# MICU1 – Mitochondrial calcium uptake 1 in Sus scrofa

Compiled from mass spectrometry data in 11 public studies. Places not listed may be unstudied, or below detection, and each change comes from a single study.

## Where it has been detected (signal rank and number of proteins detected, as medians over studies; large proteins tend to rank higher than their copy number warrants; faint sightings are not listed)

anterior pituitary cells	#1500 of 6400 (1 study)
IPEC-J2 cells	#1100 of 2000 (1 study)
longissimus dorsi muscle	#1900 of 5100 (1 study)
stomach fundus	#1300 of 2400 (1 study)
IPEC-J2 cells (Sus scrofa with Salmonella enterica)	#1300 of 2100 (1 study)
stomach pylorus	#1600 of 3000 (1 study)
pancreatic ductal organoids	#3000 of 8300 (1 study)
pancreas	#2900 of 6900 (1 study)
kidney	#2100 of 3300 (1 study)
caudate nucleus	#3100 of 5100 (1 study)
endometrium	#3100 of 5100 (1 study)
liver	#3400 of 5600 (1 study)

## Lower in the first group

240 days vs 60 days of age [backfat of Ningxiang barrow pigs]: 1.4-fold (n=3)